Delta-1-pyrroline-5-carboxylate synthase B (P5CSB), Arabidopsis thaliana

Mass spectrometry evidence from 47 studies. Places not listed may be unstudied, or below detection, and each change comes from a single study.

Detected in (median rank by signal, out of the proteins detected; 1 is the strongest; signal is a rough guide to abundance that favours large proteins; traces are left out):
• root; rank 990 of 5700 (6 studies, 310 to 2000)
• cell suspension culture; rank 990 of 4800 (1 study)
• rosette; rank 950 of 3800 (3 studies, 810 to 970)
• seed; rank 1700 of 7800 (1 study)
• shoot; rank 1300 of 4400 (5 studies, 780 to 2000)
• seedling; rank 1300 of 4200 (16 studies, middle half 900 to 1500)
• seedling (Arabidopsis thaliana with Actinacidiphila bryophytorum); rank 1100 of 2400 (1 study)
• seedling (Arabidopsis thaliana with Actinacidiphila cocklensis); rank 1100 of 2400 (1 study)
• whole plant; rank 1600 of 4600 (5 studies, 900 to 5000)
• leaf epidermis; rank 1500 of 3700 (1 study)
• leaf epidermis (Arabidopsis thaliana with Fusarium graminearum); rank 1700 of 3600 (1 study)
• cultured cells; rank 2300 of 5100 (2 studies, 1400 to 3100)
• mature pollen; rank 2000 of 3700 (1 study)
• dry seed; rank 1800 of 2800 (1 study)
• leaf; rank 2000 of 3200 (6 studies, 1300 to 2300)

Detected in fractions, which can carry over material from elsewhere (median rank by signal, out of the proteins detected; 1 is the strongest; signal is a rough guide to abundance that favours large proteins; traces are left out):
• cell suspension culture, soluble fraction; rank 1300 of 6000 (1 study)
• seed, polysomes; rank 1500 of 5300 (1 study)

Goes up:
• combined high light and chilling stress (72 h) vs control conditions, in pgm1 mutant — rosette leaves of Arabidopsis thaliana pgm1 mutant plants — 3.3x (n=3)
• 12 h white light vs 0 h (etiolated) — whole seedlings of Arabidopsis thaliana Col-0 grown 3 days in the dark — 1.6x (n=3)
• 150 mM NaCl for 2 days vs untreated, in Col-0 — seedlings of Arabidopsis thaliana Col-0 — 1.7x (n=3)

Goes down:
• imbibed (48 h) vs after-ripened seeds, monosomal fraction — seeds of Arabidopsis thaliana accession Cvi-0 — 1.8x (n=3)
• carbon starvation vs control with carbon — Arabidopsis thaliana Col-0 plants — 3.8x (n=4)
• nitrogen starvation vs control with nitrogen — Arabidopsis thaliana Col-0 plants — 2.3x (n=4)
• carbon starvation vs control with carbon, in atg5 knockout — Arabidopsis thaliana plants — 2.7x (n=4)
• nitrogen starvation vs control with nitrogen, in atg5 knockout — Arabidopsis thaliana plants — 2.3x (n=4); this study has 4 more such comparisons

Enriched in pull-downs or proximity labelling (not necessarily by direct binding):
• YFP-RH3 pull-down vs untransformed control, Pst DC3000 (HopZ1a) inoculated — anti-GFP pull-downs from leaves of adult Arabidopsis thaliana plants inoculated with Pseudomonas syringae pv. tomato DC3000 (HopZ1a) — 4x (n=3)
• AtMC3-GFP pull-down vs wild-type (no GFP) pull-down, both after water withdrawal for 5 days — anti-GFP pull-downs from 3-week-old Arabidopsis thaliana plants — 11x (n=4)